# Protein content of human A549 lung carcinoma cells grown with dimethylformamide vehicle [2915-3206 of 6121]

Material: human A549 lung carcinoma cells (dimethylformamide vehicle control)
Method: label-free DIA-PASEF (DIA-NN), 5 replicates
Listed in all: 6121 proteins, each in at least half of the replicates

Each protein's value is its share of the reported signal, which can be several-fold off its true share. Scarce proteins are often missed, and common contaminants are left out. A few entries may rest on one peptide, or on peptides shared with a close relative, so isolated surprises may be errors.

| Rank | Symbol | Name | Abundance (ppm) |
| --- | --- | --- | --- |
| 2915 | ATP13A1 | Endoplasmic reticulum transmembrane helix translocase | 43 |
| 2916 | SEL1L | Protein sel-1 homolog 1 | 43 |
| 2917 | GTF3C2 | General transcription factor 3C polypeptide 2 | 43 |
| 2918 | CUL7 | Cullin-7 | 43 |
| 2919 | MRPL55 | Large ribosomal subunit protein mL55 | 43 |
| 2920 | NELFCD | Negative elongation factor C/D | 43 |
| 2921 | CMAS | N-acylneuraminate cytidylyltransferase | 42 |
| 2922 | LZTFL1 | Leucine zipper transcription factor-like protein 1 | 42 |
| 2923 | LYPLAL1 | Lysophospholipase-like protein 1 | 42 |
| 2924 | GSDMD | Gasdermin-D | 42 |
| 2925 | BAD | Bcl2-associated agonist of cell death | 42 |
| 2926 | UBXN7 | UBX domain-containing protein 7 | 42 |
| 2927 | POLRMT | DNA-directed RNA polymerase, mitochondrial | 42 |
| 2928 | MAP3K20 | Mitogen-activated protein kinase kinase kinase 20 | 42 |
| 2929 | PIGO | GPI ethanolamine phosphate transferase 3, catalytic subunit | 42 |
| 2930 | NOC2L | Nucleolar complex protein 2 homolog | 42 |
| 2931 | PTGES2 | Prostaglandin E synthase 2 | 42 |
| 2932 | MRPS24 | Small ribosomal subunit protein uS3m | 42 |
| 2933 | MAN2A1 | Alpha-mannosidase 2 | 42 |
| 2934 | ANKRD28 | Serine/threonine-protein phosphatase 6 regulatory ankyrin repeat subunit A | 42 |
| 2935 | SMARCD2 | SWI/SNF-related matrix-associated actin-dependent regulator of chromatin subfamily D member 2 | 42 |
| 2936 | SRGAP2 | SLIT-ROBO Rho GTPase-activating protein 2 | 42 |
| 2937 | SYNE2 | Nesprin-2 | 42 |
| 2938 | RER1 | Protein RER1 | 42 |
| 2939 | NCSTN | Nicastrin | 42 |
| 2940 | NAPG | Gamma-soluble NSF attachment protein | 42 |
| 2941 | DUS4L-BCAP29 | tRNA-dihydrouridine(20a/20b) synthase [NAD(P)+]-like | 42 |
| 2942 | PRKACA | cAMP-dependent protein kinase catalytic subunit alpha | 42 |
| 2943 | RCN2 | Reticulocalbin-2 | 42 |
| 2944 | LSM8 | U6 snRNA-associated Sm-like protein LSm8 | 42 |
| 2945 | PSMD10 | 26S proteasome non-ATPase regulatory subunit 10 | 42 |
| 2946 | KANK2 | KN motif and ankyrin repeat domain-containing protein 2 | 42 |
| 2947 | DCPS | m7GpppX diphosphatase | 42 |
| 2948 | NCBP2 | Nuclear cap-binding protein subunit 2 | 42 |
| 2949 | COQ8B | Atypical kinase COQ8B, mitochondrial | 42 |
| 2950 | PTPN23 | Tyrosine-protein phosphatase non-receptor type 23 | 42 |
| 2951 | KNTC1 | Kinetochore-associated protein 1 | 42 |
| 2952 | CTSS | Cathepsin S | 42 |
| 2953 | RASA1 | Ras GTPase-activating protein 1 | 42 |
| 2954 | NDUFAF6 | NADH dehydrogenase (ubiquinone) complex I, assembly factor 6 | 42 |
| 2955 | C15orf38-AP3S2 | Arpin | 42 |
| 2956 | CPSF1 | Cleavage and polyadenylation specificity factor subunit 1 | 42 |
| 2957 | PFKFB3 | 6-phosphofructo-2-kinase/fructose-2,6-bisphosphatase 3 | 42 |
| 2958 | SLK | STE20-like serine/threonine-protein kinase | 42 |
| 2959 | TIMM17A | Mitochondrial import inner membrane translocase subunit Tim17-A | 42 |
| 2960 | LGALS3BP | Galectin-3-binding protein | 42 |
| 2961 | RHPN2 | Rhophilin-2 | 42 |
| 2962 | SWAP70 | Switch-associated protein 70 | 42 |
| 2963 | MAP1S | Microtubule-associated protein 1S | 42 |
| 2964 | TSG101 | Tumor susceptibility gene 101 protein | 42 |
| 2965 | PRXL2B | Prostamide/prostaglandin F synthase | 42 |
| 2966 | VAMP7 | Vesicle-associated membrane protein 7 | 42 |
| 2967 | TMEM41A | Transmembrane protein 41A | 42 |
| 2968 | OCLN | Occludin | 42 |
| 2969 | SPCS1 | Signal peptidase complex subunit 1 | 42 |
| 2970 | RAB31 | Ras-related protein Rab-31 | 42 |
| 2971 | COMTD1 | Catechol O-methyltransferase domain-containing protein 1 | 42 |
| 2972 | TXLNA | Alpha-taxilin | 42 |
| 2973 | E9PSI1 | Transmembrane 9 superfamily member | 42 |
| 2974 | COX20 | Cytochrome c oxidase assembly protein COX20, mitochondrial | 42 |
| 2975 | TCAF1 | TRPM8 channel-associated factor 1 | 42 |
| 2976 | ECSIT | Evolutionarily conserved signaling intermediate in Toll pathway, mitochondrial | 42 |
| 2977 | SLC30A6 | Zinc transporter 6 | 42 |
| 2978 | MYDGF | Myeloid derived growth factor | 42 |
| 2979 | CCDC6 | Coiled-coil domain-containing protein 6 | 42 |
| 2980 | ERC1 | ELKS/Rab6-interacting/CAST family member 1 | 42 |
| 2981 | WDR44 | WD repeat-containing protein 44 | 41 |
| 2982 | CDH2 | Cadherin-2 | 41 |
| 2983 | GOLGB1 | Golgin subfamily B member 1 | 41 |
| 2984 | SMARCE1 | SWI/SNF-related matrix-associated actin-dependent regulator of chromatin subfamily E member 1 | 41 |
| 2985 | RNF170 | E3 ubiquitin-protein ligase RNF170 | 41 |
| 2986 | AP3S1 | AP-3 complex subunit sigma-1 | 41 |
| 2987 | MAP2K6 | Dual specificity mitogen-activated protein kinase kinase 6 | 41 |
| 2988 | GTF2E1 | General transcription factor IIE subunit 1 | 41 |
| 2989 | GREB1L | GREB1-like protein | 41 |
| 2990 | PPFIBP1 | Liprin-beta-1 | 41 |
| 2991 | ABCB6 | ATP-binding cassette sub-family B member 6 | 41 |
| 2992 | CGGBP1 | CGG triplet repeat-binding protein 1 | 41 |
| 2993 | ELMOD2 | ELMO domain-containing protein 2 | 41 |
| 2994 | ALDH4A1 | Delta-1-pyrroline-5-carboxylate dehydrogenase, mitochondrial | 41 |
| 2995 | RAB32 | Ras-related protein Rab-32 | 41 |
| 2996 | NDUFAF7 | Protein arginine methyltransferase NDUFAF7, mitochondrial | 41 |
| 2997 | SAMHD1 | Deoxynucleoside triphosphate triphosphohydrolase SAMHD1 | 41 |
| 2998 | TMEM11 | Transmembrane protein 11, mitochondrial | 41 |
| 2999 | ZMPSTE24 | CAAX prenyl protease 1 homolog | 41 |
| 3000 | ITPR2 | Inositol 1,4,5-trisphosphate-gated calcium channel ITPR2 | 41 |
| 3001 | BIRC6 | Dual E2 ubiquitin-conjugating enzyme/E3 ubiquitin-protein ligase BIRC6 | 41 |
| 3002 | NT5C3B | 7-methylguanosine phosphate-specific 5'-nucleotidase | 41 |
| 3003 | ZC3H15 | Zinc finger CCCH domain-containing protein 15 | 41 |
| 3004 | EXOSC1 | Exosome complex component CSL4 | 41 |
| 3005 | GMPPB | Mannose-1-phosphate guanylyltransferase catalytic subunit beta | 41 |
| 3006 | DERA | Deoxyribose-phosphate aldolase | 41 |
| 3007 | TRAPPC4 | Trafficking protein particle complex subunit 4 | 41 |
| 3008 | DYM | Dymeclin | 41 |
| 3009 | PODXL | Podocalyxin | 41 |
| 3010 | AGA | N(4)-(beta-N-acetylglucosaminyl)-L-asparaginase | 41 |
| 3011 | RNASEH2C | Ribonuclease H2 subunit C | 41 |
| 3012 | TOM1L1 | TOM1-like protein 1 | 41 |
| 3013 | LARS2 | Leucine--tRNA ligase, mitochondrial | 41 |
| 3014 | UBE2O | (E3-independent) E2 ubiquitin-conjugating enzyme | 41 |
| 3015 | CLP1 | Polyribonucleotide 5'-hydroxyl-kinase Clp1 | 41 |
| 3016 | CLPTM1L | Lipid scramblase CLPTM1L | 41 |
| 3017 | MRRF | Ribosome-recycling factor, mitochondrial | 41 |
| 3018 | MIA2 | Melanoma inhibitory activity protein 2 | 41 |
| 3019 | TXNDC9 | Thioredoxin domain-containing protein 9 | 41 |
| 3020 | EXOC7 | Exocyst complex component 7 | 41 |
| 3021 | REXO2 | Oligoribonuclease, mitochondrial | 41 |
| 3022 | GIPC1 | PDZ domain-containing protein GIPC1 | 41 |
| 3023 | SMAP1 | Stromal membrane-associated protein 1 | 41 |
| 3024 | FLYWCH2 | FLYWCH family member 2 | 41 |
| 3025 | AGL | Glycogen debranching enzyme | 41 |
| 3026 | PPID | Peptidyl-prolyl cis-trans isomerase D | 41 |
| 3027 | RHOG | Rho-related GTP-binding protein RhoG | 41 |
| 3028 | TWF1 | Twinfilin-1 | 41 |
| 3029 | ERLEC1 | Endoplasmic reticulum lectin 1 | 41 |
| 3030 | MAK16 | Protein MAK16 homolog | 41 |
| 3031 | DCTN4 | Dynactin subunit 4 | 41 |
| 3032 | GRPEL1 | GrpE protein homolog 1, mitochondrial | 41 |
| 3033 | LPCAT4 | Lysophospholipid acyltransferase LPCAT4 | 41 |
| 3034 | EMC2 | ER membrane protein complex subunit 2 | 41 |
| 3035 | TBXAS1 | Thromboxane-A synthase | 41 |
| 3036 | CD9 | CD9 antigen | 41 |
| 3037 | TRMT61A | tRNA (adenine(58)-N(1))-methyltransferase catalytic subunit TRMT61A | 40 |
| 3038 | ALG12 | Dol-P-Man:Man(7)GlcNAc(2)-PP-Dol alpha-1,6-mannosyltransferase | 40 |
| 3039 | EPN1 | Epsin-1 | 40 |
| 3040 | HBS1L | HBS1-like protein | 40 |
| 3041 | NECAP2 | Adaptin ear-binding coat-associated protein 2 | 40 |
| 3042 | BACC1 | BPTF-associated chromatin complex component 1 | 40 |
| 3043 | PPOX | Protoporphyrinogen oxidase | 40 |
| 3044 | EIF2B2 | Translation initiation factor eIF2B subunit beta | 40 |
| 3045 | AGFG1 | Arf-GAP domain and FG repeat-containing protein 1 | 40 |
| 3046 | PUS7 | Pseudouridylate synthase 7 homolog | 40 |
| 3047 | UTP14A | U3 small nucleolar RNA-associated protein 14 homolog A | 40 |
| 3048 | NHERF2 | Na(+)/H(+) exchange regulatory cofactor NHE-RF2 | 40 |
| 3049 | LSM1 | U6 snRNA-associated Sm-like protein LSm1 | 40 |
| 3050 | THUMPD1 | THUMP domain-containing protein 1 | 40 |
| 3051 | SON | Protein SON | 40 |
| 3052 | IRF3 | Interferon regulatory factor 3 | 40 |
| 3053 | RANBP10 | Ran-binding protein 10 | 40 |
| 3054 | DHX34 | Probable ATP-dependent RNA helicase DHX34 | 40 |
| 3055 | FARP2 | FERM, ARHGEF and pleckstrin domain-containing protein 2 | 40 |
| 3056 | DHX38 | Pre-mRNA-splicing factor ATP-dependent RNA helicase PRP16 | 40 |
| 3057 | UBXN4 | UBX domain-containing protein 4 | 40 |
| 3058 | SMG8 | Nonsense-mediated mRNA decay factor SMG8 | 40 |
| 3059 | TSEN54 | tRNA-splicing endonuclease subunit Sen54 | 40 |
| 3060 | SPNS1 | Protein spinster homolog 1 | 40 |
| 3061 | MRPS14 | Small ribosomal subunit protein uS14m | 40 |
| 3062 | COMMD9 | COMM domain-containing protein 9 | 40 |
| 3063 | XRCC3 | DNA repair protein XRCC3 | 40 |
| 3064 | PWP1 | Periodic tryptophan protein 1 homolog | 40 |
| 3065 | CST3 | Cystatin-C | 40 |
| 3066 | HSBP1 | Heat shock factor-binding protein 1 | 40 |
| 3067 | POLR2B | DNA-directed RNA polymerase II subunit RPB2 | 40 |
| 3068 | WDHD1 | WD repeat and HMG-box DNA-binding protein 1 | 40 |
| 3069 | CD46 | Membrane cofactor protein | 40 |
| 3070 | USH1C | Harmonin | 40 |
| 3071 | CASP8 | Caspase-8 | 40 |
| 3072 | NOP10 | H/ACA ribonucleoprotein complex subunit 3 | 40 |
| 3073 | MRPS34 | Small ribosomal subunit protein mS34 | 40 |
| 3074 | WTAP | Pre-mRNA-splicing regulator WTAP | 40 |
| 3075 | LIN7C | Protein lin-7 homolog C | 40 |
| 3076 | RBM42 | RNA-binding protein 42 | 40 |
| 3077 | RAB9A | Ras-related protein Rab-9A | 40 |
| 3078 | PYCR3 | Pyrroline-5-carboxylate reductase 3 | 40 |
| 3079 | MRPL39 | Large ribosomal subunit protein mL39 | 40 |
| 3080 | ECE1 | Endothelin-converting enzyme 1 | 40 |
| 3081 | OSBPL2 | Oxysterol-binding protein-related protein 2 | 40 |
| 3082 | LUC7L | Putative RNA-binding protein Luc7-like 1 | 40 |
| 3083 | LEMD2 | LEM domain-containing protein 2 | 40 |
| 3084 | P4HA2 | Prolyl 4-hydroxylase subunit alpha-2 | 40 |
| 3085 | MRPL24 | Large ribosomal subunit protein uL24m | 40 |
| 3086 | ARRB2 | Beta-arrestin-2 | 40 |
| 3087 | HPF1 | Histone PARylation factor 1 | 40 |
| 3088 | MTO1 | 5-taurinomethyluridine-[tRNA] synthase subunit MTO1, mitochondrial | 39 |
| 3089 | SMARCC1 | SWI/SNF complex subunit SMARCC1 | 39 |
| 3090 | RPP30 | Ribonuclease P protein subunit p30 | 39 |
| 3091 | TRRAP | Transformation/transcription domain-associated protein | 39 |
| 3092 | TPMT | Thiopurine S-methyltransferase | 39 |
| 3093 | EXOSC2 | Exosome complex component RRP4 | 39 |
| 3094 | DOCK10 | Dedicator of cytokinesis protein 10 | 39 |
| 3095 | MOV10 | Helicase MOV-10 | 39 |
| 3096 | PPP4C | Serine/threonine-protein phosphatase 4 catalytic subunit | 39 |
| 3097 | LPCAT3 | Lysophospholipid acyltransferase 5 | 39 |
| 3098 | PALS2 | Protein PALS2 | 39 |
| 3099 | YME1L1 | ATP-dependent zinc metalloprotease YME1L1 | 39 |
| 3100 | ENOPH1 | Enolase-phosphatase E1 | 39 |
| 3101 | TCF25 | Ribosome quality control complex subunit TCF25 | 39 |
| 3102 | RHOT1 | Mitochondrial Rho GTPase 1 | 39 |
| 3103 | THEM4 | Acyl-coenzyme A thioesterase THEM4 | 39 |
| 3104 | ZNF746 | Zinc finger protein 746 | 39 |
| 3105 | FLRT3 | Leucine-rich repeat transmembrane protein FLRT3 | 39 |
| 3106 | WWP2 | NEDD4-like E3 ubiquitin-protein ligase WWP2 | 39 |
| 3107 | NDUFA11 | NADH dehydrogenase [ubiquinone] 1 alpha subcomplex subunit 11 | 39 |
| 3108 | TSSC4 | U5 small nuclear ribonucleoprotein TSSC4 | 39 |
| 3109 | CMC2 | COX assembly mitochondrial protein 2 homolog | 39 |
| 3110 | NECTIN2 | Nectin-2 | 39 |
| 3111 | TOR1AIP2 | Torsin-1A-interacting protein 2 | 39 |
| 3112 | POFUT2 | GDP-fucose protein O-fucosyltransferase 2 | 39 |
| 3113 | QTRT2 | Queuine tRNA-ribosyltransferase accessory subunit 2 | 39 |
| 3114 | SLC25A12 | Electrogenic aspartate/glutamate antiporter SLC25A12, mitochondrial | 39 |
| 3115 | F8A1 | 40-kDa huntingtin-associated protein | 39 |
| 3116 | GCC2 | GRIP and coiled-coil domain-containing protein 2 | 39 |
| 3117 | BRD8 | Bromodomain-containing protein 8 | 39 |
| 3118 | TTLL12 | Tubulin--tyrosine ligase-like protein 12 | 39 |
| 3119 | GLTP | Glycolipid transfer protein | 39 |
| 3120 | DDA1 | DET1- and DDB1-associated protein 1 | 39 |
| 3121 | PPM1B | Protein phosphatase 1B | 39 |
| 3122 | ZNF326 | DBIRD complex subunit ZNF326 | 39 |
| 3123 | THUMPD3 | tRNA (guanine(6)-N(2))-methyltransferase THUMP3 | 39 |
| 3124 | INTS11 | Integrator complex subunit 11 | 39 |
| 3125 | CDK4 | Cyclin-dependent kinase 4 | 39 |
| 3126 | MIA3 | Transport and Golgi organization protein 1 homolog | 39 |
| 3127 | BBS1 | BBSome complex member BBS1 | 38 |
| 3128 | AKAP1 | A-kinase anchor protein 1, mitochondrial | 38 |
| 3129 | TRAPPC6A | Trafficking protein particle complex subunit 6A | 38 |
| 3130 | LEO1 | RNA polymerase-associated protein LEO1 | 38 |
| 3131 | TSEN34 | tRNA-splicing endonuclease subunit Sen34 | 38 |
| 3132 | METTL13 | eEF1A lysine and N-terminal methyltransferase | 38 |
| 3133 | CMTR1 | Cap-specific mRNA (nucleoside-2'-O-)-methyltransferase 1 | 38 |
| 3134 | ADO | 2-aminoethanethiol dioxygenase | 38 |
| 3135 | FKBP8 | Peptidyl-prolyl cis-trans isomerase FKBP8 | 38 |
| 3136 | HDGFL2 | Hepatoma-derived growth factor-related protein 2 | 38 |
| 3137 | SMIM12 | Small integral membrane protein 12 | 38 |
| 3138 | HIKESHI | Protein Hikeshi | 38 |
| 3139 | PUM1 | Pumilio homolog 1 | 38 |
| 3140 | USP15 | Ubiquitin carboxyl-terminal hydrolase 15 | 38 |
| 3141 | LYN | Tyrosine-protein kinase Lyn | 38 |
| 3142 | PIGU | GPI-anchor transamidase component PIGU | 38 |
| 3143 | FAM98A | Protein FAM98A | 38 |
| 3144 | RB1 | Retinoblastoma-associated protein | 38 |
| 3145 | ATE1 | Arginyl-tRNA--protein transferase 1 | 38 |
| 3146 | DPM3 | Dolichol-phosphate mannosyltransferase subunit 3 | 38 |
| 3147 | AFG3L2 | Mitochondrial inner membrane m-AAA protease component AFG3L2 | 38 |
| 3148 | POGZ | Pogo transposable element with ZNF domain | 38 |
| 3149 | TUBGCP2 | Gamma-tubulin complex component 2 | 38 |
| 3150 | AGFG2 | Arf-GAP domain and FG repeat-containing protein 2 | 38 |
| 3151 | DDX51 | ATP-dependent RNA helicase DDX51 | 38 |
| 3152 | RNF181 | E3 ubiquitin-protein ligase RNF181 | 38 |
| 3153 | CIAO2B | Cytosolic iron-sulfur assembly component 2B | 38 |
| 3154 | NCDN | Neurochondrin | 38 |
| 3155 | REEP4 | Receptor expression-enhancing protein | 38 |
| 3156 | UBE3C | Ubiquitin-protein ligase E3C | 38 |
| 3157 | SLC66A3 | Solute carrier family 66 member 3 | 38 |
| 3158 | MRM1 | rRNA methyltransferase 1, mitochondrial | 38 |
| 3159 | NR2F6 | Nuclear receptor subfamily 2 group F member 6 | 38 |
| 3160 | NAA30 | N-alpha-acetyltransferase 30 | 38 |
| 3161 | STRN4 | Striatin-4 | 38 |
| 3162 | TMX4 | Thioredoxin-related transmembrane protein 4 | 38 |
| 3163 | SEMA4A | Semaphorin-4A | 38 |
| 3164 | OSBPL9 | Oxysterol-binding protein-related protein 9 | 38 |
| 3165 | STX18 | Syntaxin-18 | 38 |
| 3166 | WBP11 | WW domain-binding protein 11 | 38 |
| 3167 | PRRC2C | Protein PRRC2C | 38 |
| 3168 | PBRM1 | Protein polybromo-1 | 38 |
| 3169 | FAHD1 | Oxaloacetate tautomerase FAHD1, mitochondrial | 38 |
| 3170 | ZNF579 | Zinc finger protein 579 | 37 |
| 3171 | MPHOSPH8 | M-phase phosphoprotein 8 | 37 |
| 3172 | INTS1 | Integrator complex subunit 1 | 37 |
| 3173 | ARRB1 | Beta-arrestin-1 | 37 |
| 3174 | PDIA5 | Protein disulfide-isomerase A5 | 37 |
| 3175 | RPS19BP1 | Active regulator of SIRT1 | 37 |
| 3176 | DIS3L2 | DIS3-like exonuclease 2 | 37 |
| 3177 | CWC15 | Spliceosome-associated protein CWC15 homolog | 37 |
| 3178 | ZNF428 | Zinc finger protein 428 | 37 |
| 3179 | SETD7 | Histone-lysine N-methyltransferase SETD7 | 37 |
| 3180 | PCYT1A | Choline-phosphate cytidylyltransferase A | 37 |
| 3181 | COPS7A | COP9 signalosome complex subunit 7a | 37 |
| 3182 | WDR74 | WD repeat-containing protein 74 | 37 |
| 3183 | PTPN1 | Tyrosine-protein phosphatase non-receptor type 1 | 37 |
| 3184 | EIF4A2 | Eukaryotic initiation factor 4A-II | 37 |
| 3185 | POLR2A | DNA-directed RNA polymerase II subunit RPB1 | 37 |
| 3186 | TMEM68 | DGAT1/2-independent enzyme synthesizing storage lipids | 37 |
| 3187 | ESF1 | ESF1 homolog | 37 |
| 3188 | MASTL | Serine/threonine-protein kinase greatwall | 37 |
| 3189 | TP53I11 | Tumor protein p53-inducible protein 11 | 37 |
| 3190 | IL6ST | Interleukin-6 receptor subunit beta | 37 |
| 3191 | LLGL2 | LLGL scribble cell polarity complex component 2 | 37 |
| 3192 | NUP153 | Nuclear pore complex protein Nup153 | 37 |
| 3193 | NUCKS1 | Nuclear ubiquitous casein and cyclin-dependent kinase substrate 1 | 37 |
| 3194 | SEC62 | Translocation protein SEC62 | 37 |
| 3195 | PUM2 | Pumilio homolog 2 | 37 |
| 3196 | AAK1 | AP2-associated protein kinase 1 | 37 |
| 3197 | PRCC | Proline-rich protein PRCC | 37 |
| 3198 | GXYLT1 | Glucoside xylosyltransferase 1 | 37 |
| 3199 | NUP37 | Nucleoporin Nup37 | 37 |
| 3200 | TPBG | Trophoblast glycoprotein | 37 |
| 3201 | DNASE2 | Deoxyribonuclease-2-alpha | 37 |
| 3202 | KIF1B | plus-end-directed kinesin ATPase | 37 |
| 3203 | RAPH1 | Ras-associated and pleckstrin homology domains-containing protein 1 | 37 |
| 3204 | OXSR1 | Serine/threonine-protein kinase OSR1 | 37 |
| 3205 | COX6A1 | Cytochrome c oxidase subunit 6A1, mitochondrial | 37 |
| 3206 | ASH2L | Set1/Ash2 histone methyltransferase complex subunit ASH2 | 37 |